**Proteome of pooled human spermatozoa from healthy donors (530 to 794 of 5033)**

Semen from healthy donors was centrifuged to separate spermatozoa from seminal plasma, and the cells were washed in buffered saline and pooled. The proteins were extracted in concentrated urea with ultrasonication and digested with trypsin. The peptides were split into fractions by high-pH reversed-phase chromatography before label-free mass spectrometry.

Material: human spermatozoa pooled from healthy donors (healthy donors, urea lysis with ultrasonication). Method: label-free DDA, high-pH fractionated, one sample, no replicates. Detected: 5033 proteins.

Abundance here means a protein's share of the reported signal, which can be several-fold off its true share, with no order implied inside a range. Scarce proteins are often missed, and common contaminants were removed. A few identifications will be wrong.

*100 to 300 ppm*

| symbol | accession | description |
| --- | --- | --- |
| AARSD1 | Q9BTE6 | Alanyl-tRNA editing protein Aarsd1 |
| ABCF1 | Q8NE71 | ATP-binding cassette sub-family F member 1 |
| ABHD16A | O95870 | Phosphatidylserine lipase ABHD16A |
| ACO1 | P21399 | Cytoplasmic aconitate hydratase |
| ACSL3 | O95573 | Fatty acid CoA ligase Acsl3 |
| ACSL6 | Q9UKU0 | Long-chain-fatty-acid--CoA ligase 6 |
| ACTL7A | Q9Y615 | Actin-like protein 7A |
| ACTRT3 | Q9BYD9 | Actin-related protein T3 |
| ADAM32 | Q8TC27 | Disintegrin and metalloproteinase domain-containing protein 32 |
| ADAMTS1 | Q9UHI8 | A disintegrin and metalloproteinase with thrombospondin motifs 1 |
| AHSA1 | O95433 | Activator of 90 kDa heat shock protein ATPase homolog 1 |
| AIMP2 | Q13155 | Aminoacyl tRNA synthase complex-interacting multifunctional protein 2 |
| ALDH1A1 | P00352 | Aldehyde dehydrogenase 1A1 |
| ANKFY1 | Q9P2R3 | Rabankyrin-5 |
| ANXA11 | P50995 | Annexin A11 |
| AOX1 | Q06278 | Aldehyde oxidase |
| AP1G1 | O43747 | AP-1 complex subunit gamma-1 |
| AP2A1 | O95782 | AP-2 complex subunit alpha-1 |
| APRT | P07741 | Adenine phosphoribosyltransferase |
| ARF6 | P62330 | ADP-ribosylation factor 6 |
| ARFGEF2 | Q9Y6D5 | Brefeldin A-inhibited guanine nucleotide-exchange protein 2 |
| ASAH1 | Q13510 | Acid ceramidase |
| ATIC | P31939 | Bifunctional purine biosynthesis protein ATIC |
| ATL3 | Q6DD88 | Atlastin-3 |
| ATP1B3 | P54709 | Sodium/potassium-transporting ATPase subunit beta-3 |
| ATP5F1C | P36542 | ATP synthase F(1) complex subunit gamma, mitochondrial |
| ATP5MG | O75964 | ATP synthase F(0) complex subunit g, mitochondrial |
| ATP5PB | P24539 | ATP synthase peripheral stalk subunit b, mitochondrial |
| ATP6V0A1 | Q93050 | V-type proton ATPase 116 kDa subunit a 1 |
| B2M | P61769 | Beta-2-microglobulin |
| BAG6 | P46379 | Large proline-rich protein BAG6 |
| BLVRA | P53004 | Biliverdin reductase A |
| C1QBP | Q07021 | Complement component 1 Q subcomponent-binding protein, mitochondrial |
| CAD | P27708 | Multifunctional protein CAD |
| CAPG | P40121 | Macrophage-capping protein |
| CAPN2 | P17655 | Calpain-2 catalytic subunit |
| CCT6B | Q92526 | T-complex protein 1 subunit zeta-2 |
| CD47 | Q08722 | Leukocyte surface antigen CD47 |
| CD55 | P08174 | Complement decay-accelerating factor |
| CD63 | P08962 | CD63 antigen |
| CDC42BPB | Q9Y5S2 | Serine/threonine-protein kinase MRCK beta |
| CFAP57 | Q96MR6 | Cilia- and flagella-associated protein 57 |
| CISD1 | Q9NZ45 | CDGSH iron-sulfur domain-containing protein 1 |
| CKAP4 | Q07065 | Cytoskeleton-associated protein 4 |
| CLIC4 | Q9Y696 | Chloride intracellular channel protein 4 |
| CMBL | Q96DG6 | Carboxymethylenebutenolidase homolog |
| COMT | P21964 | Catechol O-methyltransferase |
| COPS4 | Q9BT78 | COP9 signalosome complex subunit 4 |
| COPS6 | Q7L5N1 | COP9 signalosome complex subunit 6 |
| COX6C | P09669 | Cytochrome c oxidase subunit 6C |
| CRAT | P43155 | Carnitine O-acetyltransferase |
| CRYL1 | Q9Y2S2 | Lambda-crystallin homolog |
| CSDE1 | O75534 | Cold shock domain-containing protein E1 |
| CTNNB1 | P35222 | Catenin beta-1 |
| CUL3 | Q13618 | Cullin-3 |
| CYB5A | P00167 | Cytochrome b5 |
| CYFIP1 | Q7L576 | Cytoplasmic FMR1-interacting protein 1 |
| DAD1 | P61803 | Dolichyl-diphosphooligosaccharide--protein glycosyltransferase subunit DAD1 |
| DDX1 | Q92499 | ATP-dependent RNA helicase DDX1 |
| DDX3X | O00571 | ATP-dependent RNA helicase DDX3X |
| DEFB118 | Q96PH6 | Defensin beta 118 |
| DNAH1 | Q9P2D7 | Dynein axonemal heavy chain 1 |
| DNAH10 | Q8IVF4 | Dynein axonemal heavy chain 10 |
| DNAH6 | Q9C0G6 | Dynein axonemal heavy chain 6 |
| DNAI1 | Q9UI46 | Dynein axonemal intermediate chain 1 |
| DNAJA1 | P31689 | DnaJ homolog subfamily A member 1 |
| DNAJA2 | O60884 | DnaJ homolog subfamily A member 2 |
| DNAJA4 | Q8WW22 | DnaJ homolog subfamily A member 4 |
| DNAJB8 | Q8NHS0 | DnaJ homolog subfamily B member 8 |
| DNAJC13 | O75165 | DnaJ homolog subfamily C member 13 |
| DPEP3 | Q9H4B8 | Dipeptidase 3 |
| ECPAS | Q5VYK3 | Proteasome adapter and scaffold protein ECM29 |
| EEA1 | Q15075 | Early endosome antigen 1 |
| EEF1D | P29692 | Elongation factor 1-delta |
| EEF1E1 | O43324 | Eukaryotic translation elongation factor 1 epsilon-1 |
| EFCAB6 | Q5THR3 | EF-hand calcium-binding domain-containing protein 6 |
| EFHC2 | Q5JST6 | EF-hand domain-containing family member C2 |
| EHD4 | Q9H223 | EH domain-containing protein 4 |
| EIF2S1 | P05198 | Eukaryotic translation initiation factor 2 subunit 1 |
| EIF3A | Q14152 | Eukaryotic translation initiation factor 3 subunit A |
| EIF3E | P60228 | Eukaryotic translation initiation factor 3 subunit E |
| EIF3I | Q13347 | Eukaryotic translation initiation factor 3 subunit I |
| EIF4A2 | Q14240 | Eukaryotic initiation factor 4A-II |
| ELOB | Q15370 | Elongin-B |
| ELP1 | O95163 | Elongator complex protein 1 |
| ELSPBP1 | Q96BH3 | Epididymal sperm-binding protein 1 |
| EPHX1 | P07099 | Epoxide hydrolase 1 |
| ERGIC1 | Q969X5 | Endoplasmic reticulum-Golgi intermediate compartment protein 1 |
| ETF1 | P62495 | Eukaryotic peptide chain release factor subunit 1 |
| ETFB | P38117 | Electron transfer flavoprotein subunit beta |
| FDPS | P14324 | Farnesyl pyrophosphate synthase |
| FLII | Q13045 | Protein flightless-1 homolog |
| FTH1 | P02794 | Ferritin heavy chain |
| FTMT | Q8N4E7 | Ferritin, mitochondrial |
| FUNDC2 | Q9BWH2 | FUN14 domain-containing protein 2 |
| GARIN3 | Q8TC56 | Golgi-associated RAB2 interactor protein 3 |
| GARS1 | P41250 | Glycine--tRNA ligase |
| GART | P22102 | Trifunctional purine biosynthetic protein adenosine-3 |
| GBF1 | Q92538 | Golgi-specific brefeldin A-resistance guanine nucleotide exchange factor 1 |
| GCLC | P48506 | Glutamate--cysteine ligase catalytic subunit |
| GDI1 | P31150 | Rab GDP dissociation inhibitor alpha |
| GLIPR1L1 | Q6UWM5 | GLIPR1-like protein 1 |
| GMDS | O60547 | GDP-mannose 4,6 dehydratase |
| GNA11 | P29992 | Guanine nucleotide-binding protein subunit alpha-11 |
| GNAI2 | P04899 | Guanine nucleotide-binding protein G(i) subunit alpha-2 |
| GNAO1 | P09471 | Guanine nucleotide-binding protein G(o) subunit alpha |
| GNMT | Q14749 | Glycine N-methyltransferase |
| GP2 | P55259 | Pancreatic secretory granule membrane major glycoprotein GP2 |
| GRHPR | Q9UBQ7 | Glyoxylate reductase/hydroxypyruvate reductase |
| GSN | P06396 | Gelsolin |
| GSTT1 | P30711 | Glutathione S-transferase theta-1 |
| HADH | Q16836 | Hydroxyacyl-coenzyme A dehydrogenase, mitochondrial |
| HEXA | P06865 | Beta-hexosaminidase subunit alpha |
| HID1 | Q8IV36 | Protein HID1 |
| HM13 | Q8TCT9 | Signal peptide peptidase |
| HOOK1 | Q9UJC3 | Protein Hook homolog 1 |
| HSPA4L | O95757 | Heat shock 70 kDa protein 4L |
| HSPH1 | Q92598 | Heat shock protein 105 kDa |
| IDH3A | P50213 | Isocitrate dehydrogenase [NAD] subunit alpha, mitochondrial |
| IDH3B | O43837 | Isocitrate dehydrogenase [NAD] subunit beta, mitochondrial |
| IMMT | Q16891 | MICOS complex subunit MIC60 |
| IPO4 | Q8TEX9 | Importin-4 |
| IQCN | Q9H0B3 | IQ domain-containing protein N |
| IQGAP2 | Q13576 | Ras GTPase-activating-like protein IQGAP2 |
| IRGC | Q6NXR0 | Interferon-inducible GTPase 5 |
| IZUMO4 | Q1ZYL8 | Izumo sperm-egg fusion protein 4 |
| KIF13B | Q9NQT8 | Kinesin-like protein KIF13B |
| KLHL10 | Q6JEL2 | Kelch-like protein 10 |
| KLK2 | P20151 | Kallikrein-2 |
| KRT18 | P05783 | Keratin, type I cytoskeletal 18 |
| KRT19 | P08727 | Keratin, type I cytoskeletal 19 |
| LAMA5 | O15230 | Laminin subunit alpha-5 |
| LAMB2 | P55268 | Laminin subunit beta-2 |
| LAMP2 | P13473 | Lysosome-associated membrane glycoprotein 2 |
| LELP1 | Q5T871 | Late cornified envelope-like proline-rich protein 1 |
| LIPG | Q9Y5X9 | Endothelial lipase |
| LPP | Q93052 | Lipoma-preferred partner |
| LSS | P48449 | Lanosterol synthase |
| LTA4H | P09960 | Leukotriene A-4 hydrolase |
| LYPLAL1 | Q5VWZ2 | Lysophospholipase-like protein 1 |
| MAP2K1 | Q02750 | Dual specificity mitogen-activated protein kinase kinase 1 |
| MARCKS | P29966 | Myristoylated alanine-rich C-kinase substrate |
| ME2 | P23368 | NAD-dependent malic enzyme, mitochondrial |
| MIA3 | Q5JRA6 | Transport and Golgi organization protein 1 homolog |
| MICAL1 | Q8TDZ2 | [F-actin]-monooxygenase MICAL1 |
| MLF1 | P58340 | Myeloid leukemia factor 1 |
| MLPH | Q9BV36 | Melanophilin |
| MPST | P25325 | 3-mercaptopyruvate sulfurtransferase |
| MT-CO3 | P00414 | Cytochrome c oxidase subunit 3 |
| MTOR | P42345 | Serine/threonine-protein kinase mTOR |
| MYO1C | O00159 | Unconventional myosin-Ic |
| MYO1E | Q12965 | Unconventional myosin-Ie |
| MYO5C | Q9NQX4 | Unconventional myosin-Vc |
| NAGK | Q9UJ70 | N-acetyl-D-glucosamine kinase |
| NCKAP1 | Q9Y2A7 | Nck-associated protein 1 |
| NEDD4L | Q96PU5 | E3 ubiquitin-protein ligase NEDD4-like |
| NEFH | P12036 | Neurofilament heavy polypeptide |
| NHLRC2 | Q8NBF2 | NHL repeat-containing protein 2 |
| NME7 | Q9Y5B8 | Nucleoside diphosphate kinase homolog 7 |
| NME8 | Q8N427 | Thioredoxin domain-containing protein 3 |
| NMES1 | Q9C002 | Normal mucosa of esophagus-specific gene 1 protein |
| NPNT | Q6UXI9 | Nephronectin |
| NRDC | O43847 | Nardilysin |
| NT5C1B | Q96P26 | Cytosolic 5'-nucleotidase 1B |
| NT5C2 | P49902 | Cytosolic purine 5'-nucleotidase |
| NUDT4/NUDT4B | Q9NZJ9 | Diphosphoinositol polyphosphate phosphohydrolase 2 |
| NUP205 | Q92621 | Nuclear pore complex protein Nup205 |
| ODAD2 | Q5T2S8 | Outer dynein arm-docking complex subunit 2 |
| OS9 | Q13438 | Protein OS-9 |
| PA2G4 | Q9UQ80 | Proliferation-associated protein 2G4 |
| PACRG | Q96M98 | Parkin coregulated gene protein |
| PAFAH1B3 | Q15102 | Platelet-activating factor acetylhydrolase IB subunit alpha1 |
| PCBP2 | Q15366 | Poly(rC)-binding protein 2 |
| PCYT2 | Q99447 | Ethanolamine-phosphate cytidylyltransferase |
| PDHX | O00330 | Pyruvate dehydrogenase protein X component, mitochondrial |
| PDLIM5 | Q96HC4 | PDZ and LIM domain protein 5 |
| PFKM | P08237 | ATP-dependent 6-phosphofructokinase, muscle type |
| PFN2 | P35080 | Profilin-2 |
| PFN3 | P60673 | Profilin-3 |
| PGLS | O95336 | 6-phosphogluconolactonase |
| PHB1 | P35232 | Prohibitin 1 |
| PHB2 | Q99623 | Prohibitin-2 |
| PHKB | Q93100 | Phosphorylase b kinase regulatory subunit beta |
| PIP4K2C | Q8TBX8 | Phosphatidylinositol 5-phosphate 4-kinase type-2 gamma |
| PITRM1 | Q5JRX3 | Presequence protease, mitochondrial |
| PLAA | Q9Y263 | Phospholipase A-2-activating protein |
| POR | P16435 | NADPH--cytochrome P450 reductase |
| PPEF1 | O14829 | Serine/threonine-protein phosphatase with EF-hands 1 |
| PPM1A | P35813 | Protein phosphatase 1A |
| PPP6C | O00743 | Serine/threonine-protein phosphatase 6 catalytic subunit |
| PREP | P48147 | Prolyl endopeptidase |
| PRKACA | P17612 | cAMP-dependent protein kinase catalytic subunit alpha |
| PRKCD | Q05655 | Protein kinase C delta type |
| PRPS2 | P11908 | Ribose-phosphate pyrophosphokinase 2 |
| PRPSAP2 | O60256 | Phosphoribosyl pyrophosphate synthase-associated protein 2 |
| PSMA4 | P25789 | Proteasome subunit alpha type-4 |
| PSMB5 | P28074 | Proteasome subunit beta type-5 |
| PSMD4 | P55036 | 26S proteasome non-ATPase regulatory subunit 4 |
| PSMD5 | Q16401 | 26S proteasome non-ATPase regulatory subunit 5 |
| PSMD8 | P48556 | 26S proteasome non-ATPase regulatory subunit 8 |
| PSME2 | Q9UL46 | Proteasome activator complex subunit 2 |
| PSME4 | Q14997 | Proteasome activator complex subunit 4 |
| RAB18 | Q9NP72 | Ras-related protein Rab-18 |
| RAB5B | P61020 | Ras-related protein Rab-5B |
| RAB7A | P51149 | Ras-related protein Rab-7a |
| RABGGTA | Q92696 | Geranylgeranyl transferase type-2 subunit alpha |
| RALB | P11234 | Ras-related protein Ral-B |
| RAN | P62826 | GTP-binding nuclear protein Ran |
| RAP1GDS1 | P52306 | Rap1 GTPase-GDP dissociation stimulator 1 |
| REEP5 | Q00765 | Receptor expression-enhancing protein 5 |
| RPL18A | Q02543 | Large ribosomal subunit protein eL20 |
| RPL5 | P46777 | Large ribosomal subunit protein uL18 |
| RPS15A | P62244 | Small ribosomal subunit protein uS8 |
| RPS2 | P15880 | Small ribosomal subunit protein uS5 |
| RPS4X | P62701 | Small ribosomal subunit protein eS4, X isoform |
| RSPH1 | Q8WYR4 | Radial spoke head 1 homolog |
| RSPH9 | Q9H1X1 | Radial spoke head protein 9 homolog |
| RTCB | Q9Y3I0 | RNA-splicing ligase RtcB homolog |
| RTN4 | Q9NQC3 | Reticulon-4 |
| S100A9 | P06702 | Protein S100-A9 |
| SAR1B | Q9Y6B6 | Small COPII coat GTPase SAR1B |
| SARS1 | P49591 | Serine--tRNA ligase, cytoplasmic |
| SCRN1 | Q12765 | Secernin-1 |
| SDHB | P21912 | Succinate dehydrogenase [ubiquinone] iron-sulfur subunit, mitochondrial |
| SEC22B | O75396 | Vesicle-trafficking protein SEC22b |
| SEMA3C | Q99985 | Semaphorin-3C |
| SKIC2 | Q15477 | Superkiller complex protein 2 |
| SKIC3 | Q6PGP7 | Superkiller complex protein 3 |
| SLC15A2 | Q16348 | Solute carrier family 15 member 2 |
| SLC25A10 | Q9UBX3 | Mitochondrial dicarboxylate carrier |
| SLC25A11 | Q02978 | Mitochondrial 2-oxoglutarate/malate carrier protein |
| SLC2A5 | P22732 | Solute carrier family 2, facilitated glucose transporter member 5 |
| SNX1 | Q13596 | Sorting nexin-1 |
| SNX9 | Q9Y5X1 | Sorting nexin-9 |
| SOD2 | P04179 | Superoxide dismutase [Mn], mitochondrial |
| SPACA3 | Q8IXA5 | Sperm acrosome membrane-associated protein 3 |
| SPCS2 | Q15005 | Signal peptidase complex subunit 2 |
| SRI | P30626 | Sorcin |
| STK39 | Q9UEW8 | STE20/SPS1-related proline-alanine-rich protein kinase |
| STRAP | Q9Y3F4 | Serine-threonine kinase receptor-associated protein |
| STT3A | P46977 | Dolichyl-diphosphooligosaccharide--protein glycosyltransferase subunit STT3A |
| SULT2B1 | O00204 | Sulfotransferase 2B1 |
| SYNGR2 | O43760 | Synaptogyrin-2 |
| SYTL1 | Q8IYJ3 | Synaptotagmin-like protein 1 |
| TBC1D15 | Q8TC07 | TBC1 domain family member 15 |
| TBC1D4 | O60343 | TBC1 domain family member 4 |
| TBCD | Q9BTW9 | Tubulin-specific chaperone D |
| TBL2 | Q9Y4P3 | Transducin beta-like protein 2 |
| TECR | Q9NZ01 | Very-long-chain enoyl-CoA reductase |
| TIMP1 | P01033 | Metalloproteinase inhibitor 1 |
| TKFC | Q3LXA3 | Triokinase/FMN cyclase |
| TKT | P29401 | Transketolase |
| TMED2 | Q15363 | Transmembrane emp24 domain-containing protein 2 |
| TMEM63A | O94886 | Mechanosensitive cation channel TMEM63A |
| TRIM25 | Q14258 | E3 ubiquitin/ISG15 ligase TRIM25 |
| TUBB | P07437 | Tubulin beta chain |
| TWF1 | Q12792 | Twinfilin-1 |
| UCHL3 | P15374 | Ubiquitin carboxyl-terminal hydrolase isozyme L3 |
| UGGT1 | Q9NYU2 | UDP-glucose:glycoprotein glucosyltransferase 1 |
| UNC45A | Q9H3U1 | Protein unc-45 homolog A |
| UPF1 | Q92900 | Regulator of nonsense transcripts 1 |
| VPS26A | O75436 | Vacuolar protein sorting-associated protein 26A |
| VPS29 | Q9UBQ0 | Vacuolar protein sorting-associated protein 29 |
| XPO1 | O14980 | Exportin-1 |
| ZZEF1 | O43149 | Zinc finger ZZ-type and EF-hand domain-containing protein 1 |